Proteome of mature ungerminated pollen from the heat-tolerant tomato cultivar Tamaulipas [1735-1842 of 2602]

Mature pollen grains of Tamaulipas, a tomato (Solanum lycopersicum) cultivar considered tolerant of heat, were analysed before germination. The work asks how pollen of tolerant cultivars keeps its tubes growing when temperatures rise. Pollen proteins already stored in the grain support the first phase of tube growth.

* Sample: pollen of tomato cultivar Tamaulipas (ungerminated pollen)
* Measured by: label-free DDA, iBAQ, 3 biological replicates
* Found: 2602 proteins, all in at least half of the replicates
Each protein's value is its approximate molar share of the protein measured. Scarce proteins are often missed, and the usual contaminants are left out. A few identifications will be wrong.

{"gene_or_accession": "CFOL_v3_10892", "protein": "Solyc05g047600.5.1 Non-specific serine/threonine protein kinase (AHRD V3.11 *** tr", "organism": "Cephalotus follicularis", "abundance (ppm)": 19, "found_in": "3/3"}
{"gene_or_accession": "CQW23_17877", "protein": "Solyc07g062540.3.1 Mannosyltransferase (AHRD V3.3 *** A0A2G2WF38_CAPBA)", "organism": "Capsicum baccatum", "abundance (ppm)": 19, "found_in": "3/3"}
{"gene_or_accession": "BVC80_8767g16", "protein": "Solyc08g075810.3.1 AMP-dependent synthetase/ligase (AHRD V3.3 *** A0A200QNF3_9MAGN)", "organism": "Macleaya cordata", "abundance (ppm)": 18, "found_in": "3/3"}
{"gene_or_accession": "CQW23_15443", "protein": "Solyc06g069470.3.1 Glycerophosphodiester phosphodiesterase GDPD5 (AHRD V3.3 *** A0A2G2WM22_CAPBA)", "organism": "Capsicum baccatum", "abundance (ppm)": 18, "found_in": "3/3"}
{"gene_or_accession": "Solyc09g007230.3.1Zincfingertranscriptio", "protein": "Solyc09g007230.3.1 Zinc finger transcription factor 53", "organism": "", "abundance (ppm)": 18, "found_in": "3/3"}
{"gene_or_accession": "T459_31946", "protein": "Solyc01g106050.4.1 Dynamin-related protein 3B (AHRD V3.3 *** A0A2G2Y3C9_CAPAN)", "organism": "Capsicum annuum", "abundance (ppm)": 18, "found_in": "3/3"}
{"gene_or_accession": "KFL_006320050", "protein": "Solyc02g066910.3.1 Nucleotide/sugar transporter family (AHRD V3.3 *** A0A1Y1INK6_KLENI)", "organism": "Klebsormidium nitens", "abundance (ppm)": 18, "found_in": "3/3"}
{"gene_or_accession": "At3g13800", "protein": "Solyc03g121670.4.1 Metallo-hydrolase/oxidoreductase superfamily protein (AHRD V3.3 *** F4JEJ3_ARATH)", "organism": "Arabidopsis thaliana", "abundance (ppm)": 18, "found_in": "3/3"}
{"gene_or_accession": "A0A2G3B0H6", "protein": "Solyc11g008890.2.1 GDT1-like protein 3 (AHRD V3.3 *** A0A2G3B0H6_CAPCH)", "organism": "", "abundance (ppm)": 18, "found_in": "3/3"}
{"gene_or_accession": "L195_g029212", "protein": "Solyc07g041490.3.1 Stress responsive A/B barrel domain protein (AHRD V3.3 *** A0A2K3L464_TRIPR)", "organism": "Trifolium pratense", "abundance (ppm)": 18, "found_in": "3/3"}
{"gene_or_accession": "T459_11900", "protein": "Solyc11g050710.2.1 Exocyst complex component SEC10 (AHRD V3.3 *** A0A2G2ZN90_CAPAN)", "organism": "Capsicum annuum", "abundance (ppm)": 18, "found_in": "3/3"}
{"gene_or_accession": "CQW23_05609", "protein": "Solyc02g094640.4.1 Acetyl-coenzyme A synthetase (AHRD V3.3 *** A0A2G2XHZ6_CAPBA)", "organism": "Capsicum baccatum", "abundance (ppm)": 18, "found_in": "3/3"}
{"gene_or_accession": "PDIL5-4", "protein": "Solyc06g071380.3.1 Protein disulfide-isomerase 5-4 (AHRD V3.3 *-* A0A2I0X2U5_9ASPA)", "organism": "Dendrobium catenatum", "abundance (ppm)": 18, "found_in": "2/3"}
{"gene_or_accession": "LOC108988361", "protein": "Solyc03g097020.4.1 ATPase family AAA domain-containing protein 3-like (AHRD V3.3 *** A0A2I4ECM7_9ROSI)", "organism": "Juglans regia", "abundance (ppm)": 18, "found_in": "3/3"}
{"gene_or_accession": "LNP22", "protein": "Solyc04g064810.5.1 Integral membrane metal-binding family protein (DUF2296) (AHRD V3.11 *** tr", "organism": "Arabidopsis thaliana", "abundance (ppm)": 18, "found_in": "3/3"}
{"gene_or_accession": "LOC109005641", "protein": "Solyc05g015630.3.1 nuclear transport factor 2-like (AHRD V3.3 *** A0A2I4G8G9_9ROSI)", "organism": "Juglans regia", "abundance (ppm)": 18, "found_in": "2/3"}
{"gene_or_accession": "BVC80_8929g3", "protein": "Solyc04g080050.4.1 EXS (AHRD V3.3 *** A0A200R094_9MAGN)", "organism": "Macleaya cordata", "abundance (ppm)": 18, "found_in": "2/3"}
{"gene_or_accession": "BVC80_1835g435", "protein": "Solyc03g063030.4.1 Amino acid transporter (AHRD V3.3 *** A0A200R5Q3_9MAGN)", "organism": "Macleaya cordata", "abundance (ppm)": 18, "found_in": "2/3"}
{"gene_or_accession": "T459_24521", "protein": "Solyc12g009990.2.1 Signal recognition particle receptor subunit alpha (AHRD V3.3 *** A0A2G2YVH0_CAPAN)", "organism": "Capsicum annuum", "abundance (ppm)": 18, "found_in": "3/3"}
{"gene_or_accession": "Q9SG99", "protein": "Solyc07g047800.3.1 NAD(P)-binding Rossmann-fold superfamily protein (AHRD V3.3 *** Q9SG99_ARATH),Pfam:PF13561", "organism": "Arabidopsis thaliana", "abundance (ppm)": 18, "found_in": "3/3"}
{"gene_or_accession": "BVC80_9049g60", "protein": "Solyc02g089230.3.1 DSBA-like thioredoxin domain (AHRD V3.3 *** A0A200R2H4_9MAGN)", "organism": "Macleaya cordata", "abundance (ppm)": 18, "found_in": "3/3"}
{"gene_or_accession": "LOC100284811", "protein": "Solyc11g066290.2.1 Phosphatase DCR2 (AHRD V3.3 *** B6TXQ1_MAIZE)", "organism": "Zea mays", "abundance (ppm)": 17, "found_in": "3/3"}
{"gene_or_accession": "A0A2G3C0S2", "protein": "Solyc07g054140.3.1 Syntaxin (AHRD V3.3 *** A0A2G3C0S2_CAPCH)", "organism": "", "abundance (ppm)": 17, "found_in": "3/3"}
{"gene_or_accession": "T459_30371", "protein": "Solyc04g050240.3.1 Vacuolar protein sorting-associated protein 26B (AHRD V3.3 *** A0A2G2Y850_CAPAN)", "organism": "Capsicum annuum", "abundance (ppm)": 17, "found_in": "3/3"}
{"gene_or_accession": "LC_TR2349_c0_g1_i1_g.7511", "protein": "Solyc03g005340.4.1 Acylamino-acid-releasing enzyme (AHRD V3.3 *** A0A1J3FLE9_NOCCA)", "organism": "Noccaea caerulescens", "abundance (ppm)": 17, "found_in": "3/3"}
{"gene_or_accession": "L195_g034857", "protein": "Solyc01g104020.2.1 Embryo-specific protein (AHRD V3.3 *** A0A2K3LK15_TRIPR)", "organism": "Trifolium pratense", "abundance (ppm)": 17, "found_in": "2/3"}
{"gene_or_accession": "T459_08200", "protein": "Solyc03g121830.1.1 Glycylpeptide N-tetradecanoyltransferase (AHRD V3.3 *** A0A2G2ZVU0_CAPAN)", "organism": "Capsicum annuum", "abundance (ppm)": 17, "found_in": "3/3"}
{"gene_or_accession": "T459_28446", "protein": "Solyc09g007130.3.1 3-methyl-2-oxobutanoate hydroxymethyltransferase (AHRD V3.3 *** A0A1U8EKI6_CAPAN)", "organism": "Capsicum annuum", "abundance (ppm)": 17, "found_in": "2/3"}
{"gene_or_accession": "LOC109011813", "protein": "Solyc02g014380.3.1 protein odr-4 homolog (AHRD V3.3 *** A0A2I4GXT3_9ROSI)", "organism": "Juglans regia", "abundance (ppm)": 17, "found_in": "3/3"}
{"gene_or_accession": "SlALMT4", "protein": "Solyc06g072920.3.1 Aluminum-activated malate transporter-like (AHRD V3.3 *** K4BJA0_SOLLC)", "organism": "Solanum lycopersicum", "abundance (ppm)": 17, "found_in": "3/3"}
{"gene_or_accession": "Solyc09g056360.3.1Cytochromeb5.1", "protein": "Solyc09g056360.3.1 Cytochrome b5.1", "organism": "", "abundance (ppm)": 17, "found_in": "3/3"}
{"gene_or_accession": "A0A2G3CBP8", "protein": "Solyc06g076950.3.1 Inositol 3-kinase (AHRD V3.3 *** A0A2G3CBP8_CAPCH)", "organism": "", "abundance (ppm)": 17, "found_in": "3/3"}
{"gene_or_accession": "LOC100500729", "protein": "Solyc06g068860.3.1 Alpha-mannosidase (AHRD V3.3 *** E0XN34_SOLLC)", "organism": "Solanum lycopersicum", "abundance (ppm)": 17, "found_in": "3/3"}
{"gene_or_accession": "A0A2U1NH94", "protein": "Solyc05g013580.4.1 Beta-1,4-N-acetylglucosaminyltransferase family protein (AHRD V3.3 *** A0A2U1NH94_ARTAN)", "organism": "Artemisia annua", "abundance (ppm)": 17, "found_in": "3/3"}
{"gene_or_accession": "A0A1U8EX28", "protein": "Solyc05g012150.5.1 Ubiquinone biosynthesis protein COQ4 homolog, mitochondrial (AHRD V3.11 *** tr", "organism": "Capsicum annuum", "abundance (ppm)": 17, "found_in": "3/3"}
{"gene_or_accession": "A0A2G3CE89", "protein": "Solyc04g009920.3.1 Hexosyltransferase (AHRD V3.3 *** A0A2G3CE89_CAPCH)", "organism": "", "abundance (ppm)": 17, "found_in": "3/3"}
{"gene_or_accession": "A0A2G3AE76", "protein": "Solyc08g080370.3.1 Acetylornithine aminotransferase, mitochondrial (AHRD V3.3 *** A0A2G3AE76_CAPAN)", "organism": "Capsicum annuum", "abundance (ppm)": 17, "found_in": "3/3"}
{"gene_or_accession": "Solyc01g112280.3.1partialaminoacylase-1", "protein": "Solyc01g112280.3.1 partialaminoacylase-1", "organism": "", "abundance (ppm)": 17, "found_in": "3/3"}
{"gene_or_accession": "A8UGP3", "protein": "Solyc09g082650.4.1 1,2-dihydroxy-3-keto-5-methylthiopentene dioxygenase (AHRD V3.3 *** A8UGP3_SOLTU)", "organism": "Solanum lycopersicum", "abundance (ppm)": 17, "found_in": "3/3"}
{"gene_or_accession": "LOC100285425", "protein": "Solyc03g117470.3.1 Calcineurin subunit B (AHRD V3.3 *** B6U4N5_MAIZE)", "organism": "Zea mays", "abundance (ppm)": 17, "found_in": "3/3"}
{"gene_or_accession": "A0A2G3D849", "protein": "Solyc02g091210.1.1 Eukaryotic translation initiation factor 5 (AHRD V3.3 *** A0A2G3D849_CAPCH)", "organism": "", "abundance (ppm)": 17, "found_in": "3/3"}
{"gene_or_accession": "LOC108997360", "protein": "Solyc04g045480.3.1 Ubiquitin thioesterase (AHRD V3.3 *** A0A2I4FBU8_9ROSI)", "organism": "Juglans regia", "abundance (ppm)": 17, "found_in": "2/3"}
{"gene_or_accession": "T459_09003", "protein": "Solyc03g063110.3.1 Acyl-[acyl-carrier-protein] desaturase (AHRD V3.3 *** A0A1U8G8K8_CAPAN)", "organism": "Capsicum annuum", "abundance (ppm)": 17, "found_in": "2/3"}
{"gene_or_accession": "Solyc06g008520.4.1Bet1-likeSNARE1.1", "protein": "Solyc06g008520.4.1 Bet1-like SNARE 1.1", "organism": "", "abundance (ppm)": 17, "found_in": "3/3"}
{"gene_or_accession": "BVC80_8607g12", "protein": "Solyc10g048180.1.1 Amino acid transporter (AHRD V3.3 *** A0A200PYH9_9MAGN)", "organism": "Macleaya cordata", "abundance (ppm)": 17, "found_in": "3/3"}
{"gene_or_accession": "CQW23_27943", "protein": "Solyc11g007080.1.1 Protein YIPF (AHRD V3.3 *** A0A2G2VF65_CAPBA)", "organism": "Capsicum baccatum", "abundance (ppm)": 17, "found_in": "2/3"}
{"gene_or_accession": "CTI12_AA064000", "protein": "Solyc07g043570.3.1 NAD(P)-linked oxidoreductase superfamily protein (AHRD V3.3 *** A0A2U1Q7S8_ARTAN)", "organism": "Artemisia annua", "abundance (ppm)": 17, "found_in": "2/3"}
{"gene_or_accession": "MP_TR1072_c0_g1_i1_g.2812", "protein": "Solyc06g062950.1.1 Subtilisin-like protease (AHRD V3.3 *** A0A1J3JR60_NOCCA)", "organism": "Noccaea caerulescens", "abundance (ppm)": 17, "found_in": "3/3"}
{"gene_or_accession": "GA_TR9894_c0_g1_i1_g.32917", "protein": "Solyc01g107150.3.1 Zinc finger protein-like 1-like protein (AHRD V3.3 *** A0A1J3EQ45_NOCCA)", "organism": "Noccaea caerulescens", "abundance (ppm)": 17, "found_in": "2/3"}
{"gene_or_accession": "CTI12_AA111230", "protein": "Solyc04g079310.4.1 RNA-binding protein 47C (AHRD V3.3 *** A0A2U1PUZ3_ARTAN)", "organism": "Artemisia annua", "abundance (ppm)": 17, "found_in": "3/3"}
{"gene_or_accession": "BVC80_1065g101", "protein": "Solyc03g111815.1.1 Sieve element occlusion (AHRD V3.3 *** A0A200RCW8_9MAGN)", "organism": "Macleaya cordata", "abundance (ppm)": 17, "found_in": "2/3"}
{"gene_or_accession": "A0A2G3CCP7", "protein": "Solyc06g084440.3.1 NPL4-like protein (AHRD V3.3 *** A0A2G3CCP7_CAPCH)", "organism": "", "abundance (ppm)": 17, "found_in": "3/3"}
{"gene_or_accession": "Solyc07g008610.3.1(DB142)meloidogyne-ind", "protein": "Solyc07g008610.3.1 (DB142) meloidogyne-induced giant cell protein", "organism": "", "abundance (ppm)": 17, "found_in": "3/3"}
{"gene_or_accession": "L195_g012182", "protein": "Solyc12g005580.2.1 Syntaxin-124-like protein (AHRD V3.3 *** A0A2K3PJM5_TRIPR)", "organism": "Trifolium pratense", "abundance (ppm)": 17, "found_in": "2/3"}
{"gene_or_accession": "Solyc01g097540.4.1annexin4", "protein": "Solyc01g097540.4.1 annexin 4", "organism": "", "abundance (ppm)": 17, "found_in": "3/3"}
{"gene_or_accession": "A0A2G2VCU5", "protein": "Solyc03g034430.1.1 Eukaryotic translation initiation factor 5 (AHRD V3.3 *** A0A2G2VCU5_CAPBA)", "organism": "Capsicum baccatum", "abundance (ppm)": 16, "found_in": "3/3"}
{"gene_or_accession": "T459_31700", "protein": "Solyc01g108460.1.1 Carboxypeptidase (AHRD V3.3 *** A0A2G2Y3S5_CAPAN)", "organism": "Capsicum annuum", "abundance (ppm)": 16, "found_in": "3/3"}
{"gene_or_accession": "T459_03112", "protein": "Solyc01g081070.3.1 Protein transport protein SEC23 (AHRD V3.3 *** A0A2G3ALY9_CAPAN)", "organism": "Capsicum annuum", "abundance (ppm)": 16, "found_in": "3/3"}
{"gene_or_accession": "A0A2G3D5W1", "protein": "Solyc02g079060.3.1 Eukaryotic translation initiation factor 3 subunit J (AHRD V3.3 *** A0A2G3D5W1_CAPCH)", "organism": "", "abundance (ppm)": 16, "found_in": "3/3"}
{"gene_or_accession": "BVC80_1173g8", "protein": "Solyc01g008470.3.1 Translocation protein Sec62 (AHRD V3.3 *** A0A200QIN6_9MAGN)", "organism": "Macleaya cordata", "abundance (ppm)": 16, "found_in": "3/3"}
{"gene_or_accession": "Solyc08g082390.3.1hypotheticalprotein(AH", "protein": "Solyc08g082390.3.1 hypothetical protein (AHRD V3.3 *** AT5G24165.2)", "organism": "", "abundance (ppm)": 16, "found_in": "2/3"}
{"gene_or_accession": "CTI12_AA573760", "protein": "Solyc06g006100.3.1 Anthranilate synthase (AHRD V3.3 *** A0A2U1KR52_ARTAN)", "organism": "Artemisia annua", "abundance (ppm)": 16, "found_in": "3/3"}
{"gene_or_accession": "Solyc06g052030.3.1Importinsubunitbeta.1", "protein": "Solyc06g052030.3.1 Importin subunit beta.1", "organism": "", "abundance (ppm)": 16, "found_in": "3/3"}
{"gene_or_accession": "T459_34421", "protein": "Solyc01g112350.3.1 Brefeldin A-inhibited guanine nucleotide-exchange protein 4 (AHRD V3.3 *** A0A2G2XW39_CAPAN)", "organism": "Capsicum annuum", "abundance (ppm)": 16, "found_in": "3/3"}
{"gene_or_accession": "CTI12_AA242840", "protein": "Solyc03g007270.3.1 Protein phosphatase 2C family protein (AHRD V3.3 *** A0A2U1NPK1_ARTAN)", "organism": "Artemisia annua", "abundance (ppm)": 16, "found_in": "3/3"}
{"gene_or_accession": "BVC80_1551g43", "protein": "Solyc11g007740.2.1 Ribosome recycling factor (AHRD V3.3 *** A0A200QY71_9MAGN)", "organism": "Macleaya cordata", "abundance (ppm)": 16, "found_in": "3/3"}
{"gene_or_accession": "T459_00803", "protein": "Solyc08g077270.4.1 Phosphoacetylglucosamine mutase (AHRD V3.3 *** A0A1U8GJ76_CAPAN)", "organism": "Capsicum annuum", "abundance (ppm)": 16, "found_in": "3/3"}
{"gene_or_accession": "ALDH11A3", "protein": "Solyc07g005390.3.1 Aldehyde dehydrogenase 11A3 (AHRD V3.3 *** A0A2H1ZE23_ARATH)", "organism": "Arabidopsis thaliana", "abundance (ppm)": 16, "found_in": "3/3"}
{"gene_or_accession": "A0A2G2WNW8", "protein": "Solyc06g082630.4.1 26S protease regulatory subunit 6B-like protein (AHRD V3.3 *** A0A2G2WNW8_CAPBA)", "organism": "Capsicum baccatum", "abundance (ppm)": 16, "found_in": "3/3"}
{"gene_or_accession": "At1g27090", "protein": "Solyc01g010440.5.1 Glycine-rich protein (AHRD V3.11 *** tr", "organism": "Arabidopsis thaliana", "abundance (ppm)": 16, "found_in": "3/3"}
{"gene_or_accession": "T12C14_70", "protein": "Solyc01g100590.3.1 Heme binding protein (AHRD V3.3 *** Q9LZQ3_ARATH)", "organism": "Arabidopsis thaliana", "abundance (ppm)": 16, "found_in": "2/3"}
{"gene_or_accession": "K4CZZ0", "protein": "Solyc10g047270.2.1 Potassium transporter (AHRD V3.3 *** K4CZZ0_SOLLC)", "organism": "", "abundance (ppm)": 16, "found_in": "3/3"}
{"gene_or_accession": "P23-1", "protein": "Solyc09g075010.3.1 HSP20-like chaperones superfamily protein (AHRD V3.3 *-* F4JHJ0_ARATH)", "organism": "Arabidopsis thaliana", "abundance (ppm)": 16, "found_in": "2/3"}
{"gene_or_accession": "At4g23500", "protein": "Solyc03g007950.3.1 Pectin lyase-like superfamily protein (AHRD V3.3 *** O81746_ARATH)", "organism": "Arabidopsis thaliana", "abundance (ppm)": 16, "found_in": "3/3"}
{"gene_or_accession": "CQW23_18151", "protein": "Solyc07g066580.3.1 Sulfurtransferase (AHRD V3.3 *** A0A2G2WFU6_CAPBA)", "organism": "Capsicum baccatum", "abundance (ppm)": 16, "found_in": "3/3"}
{"gene_or_accession": "Solyc10g079470.3.1gldhL-galactono-1", "protein": "Solyc10g079470.3.1 gldhL-galactono-1,4-lactone dehydrogenase", "organism": "", "abundance (ppm)": 16, "found_in": "3/3"}
{"gene_or_accession": "K4ATT2", "protein": "Solyc01g010890.4.1 Expansin (AHRD V3.3 *** K4ATT2_SOLLC)", "organism": "", "abundance (ppm)": 16, "found_in": "3/3"}
{"gene_or_accession": "A0A2G3CNC7", "protein": "Solyc04g072290.3.1 Exocyst complex component SEC6 (AHRD V3.3 *** A0A2G3CNC7_CAPCH)", "organism": "", "abundance (ppm)": 16, "found_in": "3/3"}
{"gene_or_accession": "A0A2G3CBN8", "protein": "Solyc06g076650.4.1 Enolase (AHRD V3.3 *** A0A2G3CBN8_CAPCH)", "organism": "", "abundance (ppm)": 16, "found_in": "3/3"}
{"gene_or_accession": "At1g30470", "protein": "Solyc02g069780.3.1 SIT4 phosphatase-associated family protein (AHRD V3.3 *** F4I6B2_ARATH)", "organism": "Arabidopsis thaliana", "abundance (ppm)": 16, "found_in": "3/3"}
{"gene_or_accession": "L195_g028808", "protein": "Solyc02g021560.4.1 RNA-binding (RRM/RBD/RNP motif) family protein (AHRD V3.3 *** A0A2K3L2Z0_TRIPR)", "organism": "Trifolium pratense", "abundance (ppm)": 16, "found_in": "3/3"}
{"gene_or_accession": "CTI12_AA443370", "protein": "Solyc01g094010.3.1 Alpha/beta-hydrolases superfamily protein (AHRD V3.3 *** A0A2U1LX98_ARTAN)", "organism": "Artemisia annua", "abundance (ppm)": 16, "found_in": "3/3"}
{"gene_or_accession": "BVC80_8953g25", "protein": "Solyc04g016510.3.1 WD40 repeat (AHRD V3.3 *** A0A200QWT5_9MAGN)", "organism": "Macleaya cordata", "abundance (ppm)": 16, "found_in": "2/3"}
{"gene_or_accession": "A0A2G3AWX1", "protein": "Solyc01g100720.3.1 Importin subunit alpha (AHRD V3.3 *** A0A2G3AWX1_CAPCH)", "organism": "", "abundance (ppm)": 16, "found_in": "3/3"}
{"gene_or_accession": "A0A2G3BV42", "protein": "Solyc01g106360.3.1 Fatty acid amide hydrolase (AHRD V3.3 *** A0A2G3BV42_CAPCH)", "organism": "", "abundance (ppm)": 16, "found_in": "3/3"}
{"gene_or_accession": "MNC17.12", "protein": "Solyc09g055755.2.1 Myosin heavy chain-like protein (AHRD V3.11 *** tr", "organism": "Arabidopsis thaliana", "abundance (ppm)": 16, "found_in": "3/3"}
{"gene_or_accession": "F4I9R1", "protein": "Solyc01g103875.1.1 Basic-leucine zipper (BZIP) transcription factor family protein (AHRD V3.3 *** F4I9R1_ARATH)", "organism": "Arabidopsis thaliana", "abundance (ppm)": 16, "found_in": "3/3"}
{"gene_or_accession": "CQW23_07563", "protein": "Solyc03g026080.3.1 Rhomboid-like protein (AHRD V3.3 *** A0A2G2X6Z4_CAPBA)", "organism": "Capsicum baccatum", "abundance (ppm)": 16, "found_in": "2/3"}
{"gene_or_accession": "A0A1J3GXX3", "protein": "Solyc10g054320.2.1 Coiled-coil domain-containing protein 90B, mitochondrial (AHRD V3.3 *** A0A1J3GXX3_NOCCA)", "organism": "Noccaea caerulescens", "abundance (ppm)": 15, "found_in": "3/3"}
{"gene_or_accession": "T459_05916", "protein": "Solyc02g080940.3.1 Pyridoxal phosphate homeostasis protein (AHRD V3.3 *** A0A1U8FN56_CAPAN)", "organism": "Capsicum annuum", "abundance (ppm)": 15, "found_in": "2/3"}
{"gene_or_accession": "BVC80_8419g9", "protein": "Solyc06g066120.3.1 Endoglucanase (AHRD V3.3 *** A0A200QIT4_9MAGN)", "organism": "Macleaya cordata", "abundance (ppm)": 15, "found_in": "3/3"}
{"gene_or_accession": "MsrB2", "protein": "Solyc10g047930.2.1 Peptide-methionine (R)-S-oxide reductase (AHRD V3.3 *** A7U629_TOBAC)", "organism": "Nicotiana tabacum", "abundance (ppm)": 15, "found_in": "3/3"}
{"gene_or_accession": "T459_24660", "protein": "Solyc10g006020.3.1 Mitochondrial import inner membrane translocase subunit TIM50 (AHRD V3.3 *** A0A1U8EN68_CAPAN)", "organism": "Capsicum annuum", "abundance (ppm)": 15, "found_in": "2/3"}
{"gene_or_accession": "B6T9E7", "protein": "Solyc06g082120.5.1 Ran-binding protein 1 (AHRD V3.11 *** tr", "organism": "Zea mays", "abundance (ppm)": 15, "found_in": "2/3"}
{"gene_or_accession": "Solyc07g008780.3.1transmembraneprotein(A", "protein": "Solyc07g008780.3.1 transmembrane protein (AHRD V3.3 *** AT4G29960.1)", "organism": "", "abundance (ppm)": 15, "found_in": "3/3"}
{"gene_or_accession": "Solyc12g007200.2.1Cyclin-dependentkinase", "protein": "Solyc12g007200.2.1 Cyclin-dependent kinase F.1", "organism": "", "abundance (ppm)": 15, "found_in": "3/3"}
{"gene_or_accession": "J7ES67", "protein": "Solyc08g074620.3.1 Polyphenol oxidase (AHRD V3.3 *** J7ES67_NICBE)", "organism": "Nicotiana benthamiana", "abundance (ppm)": 15, "found_in": "3/3"}
{"gene_or_accession": "A0A2G3C6V7", "protein": "Solyc07g025170.3.1 Exocyst complex component SEC3A (AHRD V3.3 *** A0A2G3C6V7_CAPCH)", "organism": "", "abundance (ppm)": 15, "found_in": "3/3"}
{"gene_or_accession": "CFOL_v3_36196", "protein": "Solyc02g085490.2.1 DUF620 domain-containing protein (AHRD V3.3 *** A0A1Q3DK00_CEPFO)", "organism": "Cephalotus follicularis", "abundance (ppm)": 15, "found_in": "3/3"}
{"gene_or_accession": "SPCP2", "protein": "Solyc01g110110.3.1 Cysteine protease (AHRD V3.3 *** Q9AUC5_IPOBA)", "organism": "Ipomoea batatas", "abundance (ppm)": 15, "found_in": "3/3"}
{"gene_or_accession": "L195_g018798", "protein": "Solyc05g051840.1.1 Trafficking protein particle complex subunit 12-like protein (AHRD V3.3 *** A0A2K3MXS8_TRIPR)", "organism": "Trifolium pratense", "abundance (ppm)": 15, "found_in": "3/3"}
{"gene_or_accession": "LOC101246219", "protein": "Solyc12g019880.1.1 Phosphatidylinositol 4-phosphate 5-kinase (AHRD V3.3 *** K4DDL1_SOLLC)", "organism": "Solanum lycopersicum", "abundance (ppm)": 15, "found_in": "3/3"}
{"gene_or_accession": "BVC80_8481g3", "protein": "Solyc10g007720.4.1 Conserved oligomeric Golgi complex subunit 5 (AHRD V3.3 *** A0A200R154_9MAGN)", "organism": "Macleaya cordata", "abundance (ppm)": 15, "found_in": "3/3"}
{"gene_or_accession": "GLOIN_2v1731201", "protein": "Solyc11g033280.2.1 ATP-dependent RNA helicase (AHRD V3.3 *** U9T5U8_RHIID)", "organism": "Rhizophagus irregularis", "abundance (ppm)": 15, "found_in": "3/3"}
{"gene_or_accession": "B9RUR4", "protein": "Solyc08g077550.3.1 Novel plant snare, putative (AHRD V3.3 *** B9RUR4_RICCO)", "organism": "Ricinus communis", "abundance (ppm)": 15, "found_in": "3/3"}
{"gene_or_accession": "Solyc01g079840.3.1NEDD8-activatingenzyme", "protein": "Solyc01g079840.3.1 NEDD8-activating enzyme .1", "organism": "", "abundance (ppm)": 15, "found_in": "3/3"}
{"gene_or_accession": "Solyc09g007630.3.1P58IPK", "protein": "Solyc09g007630.3.1 P58IPK", "organism": "", "abundance (ppm)": 15, "found_in": "3/3"}
{"gene_or_accession": "T459_06063", "protein": "Solyc02g081380.3.1 Ras-related protein Rab-5C (AHRD V3.3 *** A0A2G3A9R5_CAPAN)", "organism": "Capsicum annuum", "abundance (ppm)": 15, "found_in": "2/3"}